## 60S ribosomal protein L35 (RL35), Salmo salar [B5X6R2]

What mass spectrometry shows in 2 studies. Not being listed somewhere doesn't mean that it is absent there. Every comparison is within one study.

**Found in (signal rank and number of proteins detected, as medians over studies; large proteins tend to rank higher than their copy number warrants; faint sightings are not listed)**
  pituitary gland — no. 1300 of 9400 (1 study)
  skin mucus — no. 560 of 860 (1 study)
  telencephalon — no. 2600 of 9700 (1 study)
  optic tectum — no. 5700 of 9400 (1 study)